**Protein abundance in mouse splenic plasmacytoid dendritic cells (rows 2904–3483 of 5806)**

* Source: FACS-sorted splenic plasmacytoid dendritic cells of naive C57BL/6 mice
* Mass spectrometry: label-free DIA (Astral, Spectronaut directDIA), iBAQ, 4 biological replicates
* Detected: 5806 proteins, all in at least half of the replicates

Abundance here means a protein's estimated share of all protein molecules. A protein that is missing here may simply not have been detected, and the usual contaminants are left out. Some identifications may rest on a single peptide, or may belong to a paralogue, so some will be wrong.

* Snx30; 23 ppm
* Krt8; 23 ppm
* Gtf2e1; 23 ppm
* Exoc5; 23 ppm
* Mre11; 23 ppm
* Slc27a1; 23 ppm
* Prkd2; 23 ppm
* Ppp1r14a; 23 ppm
* Mrps30; 23 ppm
* Pgm2l1; 23 ppm
* Vipas39; 23 ppm
* Sqstm1; 23 ppm
* Rbck1; 23 ppm
* Tmx2; 23 ppm
* Mrpl19; 23 ppm
* Osbpl9; 23 ppm
* Commd7; 23 ppm
* Pigu; 23 ppm
* Ngly1; 23 ppm
* Aamdc; 23 ppm
* Lipe; 23 ppm
* Kdelr1; 23 ppm
* Selenoo; 23 ppm
* Txlna; 23 ppm
* Trim14; 23 ppm
* Myadm; 23 ppm
* Osbpl8; 23 ppm
* Klc4; 23 ppm
* Ercc1; 23 ppm
* Hectd3; 23 ppm
* Mrpl28; 23 ppm
* Lmf2; 23 ppm
* Srek1; 23 ppm
* Baz1a; 23 ppm
* Rmdn1; 23 ppm
* Dock11; 23 ppm
* Myl9; 22 ppm
* Ylpm1; 22 ppm
* Cog8; 22 ppm
* Gsk3a; 22 ppm
* Rbm28; 22 ppm
* Rdh14; 22 ppm
* Rasa4; 22 ppm
* Emc6; 22 ppm
* Nup160; 22 ppm
* Trim65; 22 ppm
* Stag1; 22 ppm
* Yju2; 22 ppm
* E2f4; 22 ppm
* Htra2; 22 ppm
* Suds3; 22 ppm
* Irf2; 22 ppm
* Mrpl27; 22 ppm
* Snip1; 22 ppm
* Mrpl34; 22 ppm
* Nup43; 22 ppm
* Zdhhc13; 22 ppm
* Xrcc6; 22 ppm
* Otulinl; 22 ppm
* Fibp; 22 ppm
* Srbd1; 22 ppm
* Ppil3; 22 ppm
* Nt5c2; 22 ppm
* Man2c1; 22 ppm
* Fgd3; 22 ppm
* Fcer1g; 22 ppm
* Eif2b1; 22 ppm
* Slirp; 22 ppm
* Trmt61a; 22 ppm
* Bckdhb; 22 ppm
* Hk2; 22 ppm
* Clec12a; 22 ppm
* Pold3; 22 ppm
* Pdk1; 22 ppm
* Atrx; 22 ppm
* Rngtt; 22 ppm
* Clpx; 22 ppm
* Eif2b3; 22 ppm
* Agpat1; 22 ppm
* Nubp1; 22 ppm
* Trappc8; 22 ppm
* Exoc8; 22 ppm
* Lemd2; 22 ppm
* Ints9; 22 ppm
* Sars2; 22 ppm
* Exoc2; 21 ppm
* Inpp1; 21 ppm
* Dhodh; 21 ppm
* Surf1; 21 ppm
* Acot11; 21 ppm
* Exog; 21 ppm
* Man1b1; 21 ppm
* Ciao1; 21 ppm
* Gm12250; 21 ppm
* Rprd1a; 21 ppm
* Itgb5; 21 ppm
* Snx17; 21 ppm
* Vkorc1; 21 ppm
* Itpr2; 21 ppm
* Sptlc2; 21 ppm
* Cdk7; 21 ppm
* Mrpl24; 21 ppm
* Tmx4; 21 ppm
* H2-T23; 21 ppm
* Abitram; 21 ppm
* Mrpl49; 21 ppm
* Dcp1a; 21 ppm
* Mta1; 21 ppm
* Pus10; 21 ppm
* Mia3; 21 ppm
* Lpp; 21 ppm
* Ints4; 21 ppm
* Anapc2; 21 ppm
* Gtf2a2; 21 ppm
* Gbp3; 21 ppm
* Rpe; 21 ppm
* Tle5; 21 ppm
* Stard3; 21 ppm
* Naa16; 21 ppm
* Slc49a4; 21 ppm
* Ube2f; 21 ppm
* Cnn3; 21 ppm
* Glmp; 21 ppm
* Gpkow; 21 ppm
* Alox15; 21 ppm
* Rpf2; 21 ppm
* Ptpn2; 21 ppm
* Ap1s3; 21 ppm
* Tubb1; 21 ppm
* Prkag1; 21 ppm
* Eipr1; 21 ppm
* Terf2; 21 ppm
* Tbc1d17; 21 ppm
* Skic2; 21 ppm
* Msmo1; 21 ppm
* Oxsm; 21 ppm
* Plekhf1; 21 ppm
* Tm9sf4; 21 ppm
* Dusp9; 21 ppm
* Ftsj3; 21 ppm
* Ergic2; 21 ppm
* Mrpl22; 21 ppm
* rp9; 21 ppm
* Mrpl39; 21 ppm
* Pdzd8; 21 ppm
* Huwe1; 21 ppm
* Mcmbp; 21 ppm
* Paxbp1; 21 ppm
* Nop10; 21 ppm
* Tppp; 21 ppm
* Mmut; 21 ppm
* Edc3; 21 ppm
* Rpp25l; 21 ppm
* Mfsd10; 21 ppm
* Q9CWU4, UPF0690 protein C1orf52 homolog; 21 ppm
* Tbc1d5; 21 ppm
* Uprt; 21 ppm
* Saal1; 21 ppm
* Nr2c2ap; 21 ppm
* Rad50; 20 ppm
* Ptpn12; 20 ppm
* Phf14; 20 ppm
* Bhlha15; 20 ppm
* Lsm1; 20 ppm
* Prxl2a; 20 ppm
* Tubb6; 20 ppm
* Stn1; 20 ppm
* Cyp51a1; 20 ppm
* Bcap29; 20 ppm
* Gfm1; 20 ppm
* Sh2b2; 20 ppm
* Mrps18b; 20 ppm
* Pigk; 20 ppm
* Nol12; 20 ppm
* Ggps1; 20 ppm
* Rnf2; 20 ppm
* Upf3b; 20 ppm
* Cog7; 20 ppm
* Leng1; 20 ppm
* Glrx5; 20 ppm
* Endog; 20 ppm
* Chuk; 20 ppm
* Syne3; 20 ppm
* Acot2; 20 ppm
* Pten; 20 ppm
* Chkb; 20 ppm
* Mrpl33; 20 ppm
* Borcs7; 20 ppm
* Agpat5; 20 ppm
* Mmp9; 20 ppm
* Cog4; 20 ppm
* Wdfy1; 20 ppm
* Galnt12; 20 ppm
* Fdx1; 20 ppm
* Taf5; 20 ppm
* Mcat; 20 ppm
* Mrps26; 20 ppm
* Cyp20a1; 20 ppm
* Cnot9; 20 ppm
* Mrps21; 20 ppm
* Ppat; 20 ppm
* Atp8a1; 20 ppm
* Commd5; 20 ppm
* Irag2; 20 ppm
* Cryz; 20 ppm
* Mrps33; 20 ppm
* Dennd10; 20 ppm
* Man2b2; 20 ppm
* Champ1; 20 ppm
* Borcs6; 20 ppm
* Carnmt1; 20 ppm
* Sfswap; 20 ppm
* Mrps28; 20 ppm
* Mafk; 20 ppm
* Trmt10c; 20 ppm
* Letmd1; 20 ppm
* Mpi; 20 ppm
* Exoc1; 20 ppm
* Lancl2; 20 ppm
* Qpctl; 20 ppm
* Larp4b; 20 ppm
* Fscn1; 20 ppm
* Vps35l; 20 ppm
* Trim30a; 20 ppm
* Nsmce3; 20 ppm
* Clcc1; 20 ppm
* Armc8; 20 ppm
* Sel1l; 20 ppm
* Lsm5; 19 ppm
* Ap1g2; 19 ppm
* Tgfb1; 19 ppm
* Hdac10; 19 ppm
* Abcf3; 19 ppm
* Atxn7l3b; 19 ppm
* Jtb; 19 ppm
* Aup1; 19 ppm
* Acadsb; 19 ppm
* Wdr81; 19 ppm
* Cd200; 19 ppm
* Cd82; 19 ppm
* Imp3; 19 ppm
* Terf2ip; 19 ppm
* Dhx29; 19 ppm
* Lcmt1; 19 ppm
* Mtm1; 19 ppm
* Tbl3; 19 ppm
* P18528, Ig heavy chain V region 6.96; 19 ppm
* Comtd1; 19 ppm
* Stam2; 19 ppm
* Timm29; 19 ppm
* Vps53; 19 ppm
* Pex14; 19 ppm
* Usp47; 19 ppm
* Ppp2r1b; 19 ppm
* Mrpl15; 19 ppm
* Fmo5; 19 ppm
* Mia2; 19 ppm
* Yipf6; 19 ppm
* Ralbp1; 19 ppm
* Tars2; 19 ppm
* Naa40; 19 ppm
* Cd177; 19 ppm
* Nipbl; 19 ppm
* Dipk1a; 19 ppm
* Rab3gap2; 19 ppm
* Samd9l; 19 ppm
* Unc119; 19 ppm
* Prkrip1; 19 ppm
* Hmgn3; 19 ppm
* Ddx56; 19 ppm
* Cog5; 19 ppm
* Pcid2; 19 ppm
* Akap13; 19 ppm
* Ctse; 19 ppm
* Wdr33; 19 ppm
* Rabgef1; 19 ppm
* Pigt; 19 ppm
* Retreg3; 19 ppm
* Ankmy2; 19 ppm
* Nutf2; 19 ppm
* Ilvbl; 19 ppm
* Slc9a1; 19 ppm
* Ndufaf3; 18 ppm
* Trappc11; 18 ppm
* Cbr3; 18 ppm
* Polr1c; 18 ppm
* Sepsecs; 18 ppm
* Wdr46; 18 ppm
* Fech; 18 ppm
* Crtc1; 18 ppm
* Mrps10; 18 ppm
* Osbpl11; 18 ppm
* Cbfa2t3; 18 ppm
* Cul2; 18 ppm
* Map4k2; 18 ppm
* Runx3; 18 ppm
* Gpaa1; 18 ppm
* Isoc2b; 18 ppm
* Tnnc2; 18 ppm
* Wdr89; 18 ppm
* Vav2; 18 ppm
* Mrps17; 18 ppm
* Cers6; 18 ppm
* Lpgat1; 18 ppm
* Sgpp1; 18 ppm
* Prmt3; 18 ppm
* Swi5; 18 ppm
* Scyl2; 18 ppm
* Ptges2; 18 ppm
* Sqor; 18 ppm
* Inf2; 18 ppm
* Wapl; 18 ppm
* Tmem168; 18 ppm
* Sycn; 18 ppm
* Pik3cg; 18 ppm
* Galns; 18 ppm
* Casp7; 18 ppm
* Wdr43; 18 ppm
* Itga2b; 18 ppm
* Zfp41; 18 ppm
* Uimc1; 18 ppm
* Coq7; 18 ppm
* Emc4; 18 ppm
* Ddx27; 18 ppm
* Slc30a7; 18 ppm
* Pdcd11; 18 ppm
* Arl6ip6; 18 ppm
* Adar; 18 ppm
* Mef2c; 18 ppm
* Vps51; 18 ppm
* Stau1; 18 ppm
* Trim5; 18 ppm
* Mrps15; 18 ppm
* Ahctf1; 18 ppm
* Fto; 18 ppm
* Phax; 18 ppm
* Arid1b; 18 ppm
* Rimoc1; 18 ppm
* Dusp28; 18 ppm
* Gtf2a1; 18 ppm
* Pnliprp1; 18 ppm
* Qtrt1; 18 ppm
* Clptm1; 18 ppm
* Trmt5; 18 ppm
* Dok1; 18 ppm
* Nsmce2; 18 ppm
* Ints7; 18 ppm
* Cwc25; 17 ppm
* Eef1akmt2; 17 ppm
* H6pd; 17 ppm
* Ranbp9; 17 ppm
* Etnk1; 17 ppm
* Usp24; 17 ppm
* Amfr; 17 ppm
* Itgb7; 17 ppm
* Mcpt8; 17 ppm
* Pptc7; 17 ppm
* Cmc4; 17 ppm
* Gatad1; 17 ppm
* Micos13; 17 ppm
* Des; 17 ppm
* Lysmd2; 17 ppm
* Pdxp; 17 ppm
* Slc9a9; 17 ppm
* Fhl3; 17 ppm
* Cstf2t; 17 ppm
* Scnm1; 17 ppm
* Commd9; 17 ppm
* Dtd2; 17 ppm
* Scyl1; 17 ppm
* Ppp2r5e; 17 ppm
* Hgh1; 17 ppm
* Padi4; 17 ppm
* Bcs1l; 17 ppm
* Dhrs11; 17 ppm
* Pofut1; 17 ppm
* Mlf2; 17 ppm
* Dtd1; 17 ppm
* Dnajc17; 17 ppm
* Strbp; 17 ppm
* Cpq; 17 ppm
* Smad4; 17 ppm
* Thg1l; 17 ppm
* Nrm; 17 ppm
* Otud6b; 17 ppm
* Mad1l1; 17 ppm
* Nudt4; 17 ppm
* Abhd17b; 17 ppm
* Ramac; 17 ppm
* Lig3; 17 ppm
* Uros; 17 ppm
* Hspbap1; 17 ppm
* Mcu; 17 ppm
* Smarcd1; 17 ppm
* Ythdf2; 17 ppm
* Glipr2; 17 ppm
* Abraxas1; 17 ppm
* Prpf39; 17 ppm
* Ccnk; 17 ppm
* Gbe1; 17 ppm
* Slain2; 17 ppm
* Prrc2a; 17 ppm
* Rabac1; 17 ppm
* Pelp1; 17 ppm
* Tsc22d4; 17 ppm
* Usp19; 17 ppm
* Bank1; 17 ppm
* Myo1e; 17 ppm
* Cyp4f3; 17 ppm
* Hbs1l; 17 ppm
* Mdc1; 17 ppm
* Ddah2; 17 ppm
* Dap3; 17 ppm
* Tbc1d10b; 17 ppm
* Armt1; 17 ppm
* Mms19; 17 ppm
* Phip; 17 ppm
* Ddx41; 17 ppm
* Churc1; 17 ppm
* Exoc6; 17 ppm
* Dnttip1; 17 ppm
* Cpped1; 17 ppm
* Slfn5; 17 ppm
* Cpa4; 17 ppm
* Dhx37; 17 ppm
* Reps1; 17 ppm
* Mnat1; 17 ppm
* Tmem9b; 17 ppm
* Suox; 17 ppm
* Itm2b; 16 ppm
* Dnaaf10; 16 ppm
* Rnasel; 16 ppm
* Rmc1; 16 ppm
* Maoa; 16 ppm
* Lima1; 16 ppm
* Itgb3; 16 ppm
* Skic3; 16 ppm
* Slc29a3; 16 ppm
* Ttc9c; 16 ppm
* Ints1; 16 ppm
* Virma; 16 ppm
* Mmtag2; 16 ppm
* Iba57; 16 ppm
* Smc4; 16 ppm
* Med19; 16 ppm
* Larp4; 16 ppm
* Atg5; 16 ppm
* Mrps34; 16 ppm
* Q8VE95, UPF0598 protein C8orf82 homolog; 16 ppm
* Arl11; 16 ppm
* Rabgap1; 16 ppm
* Nsmaf; 16 ppm
* Eif2b5; 16 ppm
* Rpp38; 16 ppm
* Mospd2; 16 ppm
* Mocs3; 16 ppm
* Myof; 16 ppm
* Slc12a9; 16 ppm
* Usp25; 16 ppm
* Usf2; 16 ppm
* Csnk1d; 16 ppm
* Spty2d1; 16 ppm
* Cfl2; 16 ppm
* Runx1; 16 ppm
* Trim34a; 16 ppm
* Crtc2; 16 ppm
* Plekho1; 16 ppm
* Hnrnpll; 16 ppm
* Pofut2; 16 ppm
* Rbm34; 16 ppm
* Atpaf1; 16 ppm
* Kpna6; 16 ppm
* Rbm47; 16 ppm
* Ube4b; 16 ppm
* Pias4; 16 ppm
* Sec16a; 16 ppm
* Coa7; 16 ppm
* Mark2; 16 ppm
* Chmp1b2; 16 ppm
* Ciao2a; 16 ppm
* Mphosph10; 16 ppm
* Stx16; 16 ppm
* Inpp5f; 16 ppm
* Spart; 16 ppm
* Bnip3l; 16 ppm
* Timm23; 16 ppm
* Zfpl1; 16 ppm
* Slc27a4; 16 ppm
* Mif4gd; 16 ppm
* Kdm3b; 16 ppm
* Ammecr1l; 16 ppm
* Helb; 16 ppm
* Tbce; 16 ppm
* Parp14; 16 ppm
* Dnmt3a; 16 ppm
* Dck; 16 ppm
* Ints10; 16 ppm
* Kti12; 16 ppm
* Eif1b; 16 ppm
* Coq6; 16 ppm
* Arl14ep; 16 ppm
* P10404, MLV-related proviral Env polyprotein; 16 ppm
* Git1; 16 ppm
* Smarcal1; 16 ppm
* Ly6a; 15 ppm
* Dapp1; 15 ppm
* Pdpr; 15 ppm
* Epb41; 15 ppm
* Rab29; 15 ppm
* Paxx; 15 ppm
* Ndufb3; 15 ppm
* Eef2k; 15 ppm
* Mrps5; 15 ppm
* Ypel5; 15 ppm
* Gmeb2; 15 ppm
* Nemf; 15 ppm
* Mrpl38; 15 ppm
* Taf6; 15 ppm
* Rraga; 15 ppm
* Q8C5K5, Uncharacterized protein CXorf38 homolog; 15 ppm
* Atp6ap2; 15 ppm
* Nsrp1; 15 ppm
* Efl1; 15 ppm
* Ntf3; 15 ppm
* Tubgcp2; 15 ppm
* Gipc1; 15 ppm
* Mrpl16; 15 ppm
* Ctdspl2; 15 ppm
* Akap8l; 15 ppm
* Med20; 15 ppm
* Imp4; 15 ppm
* Nln; 15 ppm
* Lclat1; 15 ppm
* Btd; 15 ppm
* Rsf1; 15 ppm
* Ube2o; 15 ppm
* Slc35f6; 15 ppm
* Ipo4; 15 ppm
* Eif5a2; 15 ppm
* Dynlt1; 15 ppm
* Adam10; 15 ppm
* Wdr3; 15 ppm
* Pno1; 15 ppm
* Ssna1; 15 ppm
* Vcam1; 15 ppm
* Mettl1; 15 ppm
* Wdr11; 15 ppm
* Utp14a; 15 ppm
* Q9CRW3, UPF0538 protein C2orf76 homolog; 15 ppm
* Znf385a; 15 ppm
* Arhgap18; 15 ppm
* Dhx8; 15 ppm
* Ccm2; 15 ppm
* Sde2; 15 ppm
* Cdyl; 15 ppm
* Fabp4; 15 ppm
* Cetn3; 15 ppm
* Btaf1; 15 ppm
* Heatr1; 15 ppm
* Cops8; 15 ppm
* Hdac3; 15 ppm
* Elp2; 15 ppm
* Ubr5; 15 ppm
* Mrps31; 15 ppm
* Arid4a; 15 ppm
* Cep41; 15 ppm
* Xpo5; 15 ppm
* Nsmce4a; 15 ppm
* Slc25a10; 15 ppm
* Klrd1; 15 ppm
* Ap4s1; 15 ppm
* Ganc; 15 ppm
* Uchl1; 15 ppm
* Ighv1-18; 15 ppm
* Taco1; 15 ppm
* Stam; 15 ppm
* Tapt1; 15 ppm
* Phf8; 15 ppm
* Mrpl44; 15 ppm
* Tppp3; 15 ppm